## Library-matched metabolites in a cultured environmental isolate of Cladosporium herbarum

Cladosporium herbarum is a common dematiaceous mould found on plant debris and in air. An isolate from the Geneva region or Haute-Savoie was grown in culture and profiled by reversed-phase liquid chromatography and high-resolution tandem mass spectrometry. Compounds were named by matching fragment spectra against reference libraries.

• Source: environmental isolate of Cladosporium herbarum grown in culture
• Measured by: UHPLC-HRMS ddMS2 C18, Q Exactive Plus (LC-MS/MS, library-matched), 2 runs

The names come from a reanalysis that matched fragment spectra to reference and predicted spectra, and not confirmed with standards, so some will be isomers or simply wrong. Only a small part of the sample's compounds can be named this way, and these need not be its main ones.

• Indole-3-carboxylic acid	identified in 2 of 2 runs
• Trp-Phe	identified in 2 of 2 runs
• Val-Tyr	identified in 2 of 2 runs
• Gly-Tyr	identified in 1 of 2 runs
• N,N'-Diacetylputrescine	identified in 1 of 2 runs

Dipeptides make up most of the matches, each with tryptophan or tyrosine, alongside indole-3-carboxylic acid and the acetylated polyamine N,N'-diacetylputrescine. Some of the peptides may come from protein hydrolysates in the culture medium.